# srp72, Signal recognition particle subunit SRP72 in Xenopus tropicalis

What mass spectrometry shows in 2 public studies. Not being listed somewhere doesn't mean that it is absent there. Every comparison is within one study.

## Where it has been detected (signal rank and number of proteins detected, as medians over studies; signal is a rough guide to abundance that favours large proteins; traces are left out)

- toe tip | #1000 of 2300 (1 study)
- back skin | #1000 of 2100 (1 study)
- toe tip with claw | #1200 of 2100 (1 study)
- embryo | #1200 of 1900 (1 study)